== EMB1144, Chorismate synthase, chloroplastic in Arabidopsis thaliana ==

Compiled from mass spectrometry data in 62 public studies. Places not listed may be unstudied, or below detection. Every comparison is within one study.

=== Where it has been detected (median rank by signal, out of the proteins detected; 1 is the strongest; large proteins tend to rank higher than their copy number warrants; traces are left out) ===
- cell suspension culture | #540 of 4800 (1 study)
- root | #660 of 5700 (6 studies, 270 to 950)
- whole plant | #700 of 4600 (5 studies, 650 to 1400)
- rosette | #680 of 3100 (4 studies, 300 to 1400)
- seedling | #830 of 4000 (19 studies, middle half 680 to 1200)
- leaf epidermis | #820 of 3700 (1 study)
- shoot | #930 of 4400 (5 studies, 580 to 1200)
- cultured cells | #890 of 3500 (3 studies, 220 to 1000)
- seedling (Arabidopsis thaliana with Actinacidiphila bryophytorum) | #750 of 2400 (1 study)
- mature pollen | #940 of 3700 (1 study)
- leaf | #870 of 2700 (12 studies, middle half 660 to 1000)
- seedling (Arabidopsis thaliana with Actinacidiphila cocklensis) | #830 of 2400 (1 study)
- seed | #1500 of 7800 (1 study)
- leaf epidermis (Arabidopsis thaliana with Fusarium graminearum) | #1000 of 3600 (1 study)
- embryo | #820 of 1900 (1 study)
- dry seed | #1700 of 2800 (1 study)

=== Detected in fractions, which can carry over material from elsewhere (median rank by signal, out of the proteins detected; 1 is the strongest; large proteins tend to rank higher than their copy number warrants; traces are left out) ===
- cell suspension culture, soluble fraction | #500 of 6000 (1 study)
- leaf, chloroplasts | #300 of 1400 (1 study)
- cotyledon, soluble fraction | #420 of 1800 (1 study)
- hypocotyl, cytosol | #850 of 2900 (1 study)

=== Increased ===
- roots of Arabidopsis thaliana seedlings; G. diazotrophicus PAL5 volatiles (21 days) vs no volatiles: 2-fold (n=3)
- whole seedlings of Arabidopsis thaliana Col-0 grown 3 days in the dark; 72 h white light vs 0 h (etiolated): 1.6-fold (n=3)
- whole seedlings of Arabidopsis thaliana Col-0 grown 3 days in the dark; 96 h white light vs 0 h (etiolated): 1.9-fold (n=3)
- 6-day-old Arabidopsis thaliana Col-0 seedlings; lincomycin vs untreated, in Col-0: 1.5-fold (n=3)
- 6-day-old Arabidopsis thaliana gun1-102 mutant seedlings; lincomycin vs untreated, in gun1-102 mutant: 1.7-fold (n=3)
- Arabidopsis thaliana Col-0 plants; nitrogen starvation vs control with nitrogen: 1.8-fold (n=4)

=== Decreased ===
- leaves of hydroponically grown Arabidopsis thaliana plants carrying dexamethasone-inducible HvCKX2 (DEX:CKX); cold (5 °C, 7 days) at low light vs 20 °C at standard light, both with dexamethasone: 3.7-fold

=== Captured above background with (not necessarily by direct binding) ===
- streptavidin pull-downs of biotinylated proteins from leaves of Arabidopsis thaliana plants; Tic22-TurboID vs no TurboID, Col-0, normal light: 120-fold (n=3)
- streptavidin pull-downs of biotinylated proteins from leaves of Arabidopsis thaliana plants; Tic22-TurboID vs no TurboID, Col-0, high light: 67-fold (n=3)
- streptavidin pull-downs of biotinylated proteins from leaves of Arabidopsis thaliana plants; Tic22-TurboID vs no TurboID, rbl10 mutant, high light: 51-fold (n=3)
- anti-HA immunoprecipitates from Arabidopsis thaliana seedlings; 3HA-FBW2 pull-down vs Col-0 control: 8.4-fold (n=4)
- anti-HA immunoprecipitates from Arabidopsis thaliana seedlings; 3HA-FBW2 pull-down in ago1-27 mutant vs Col-0 control: 17-fold (n=4)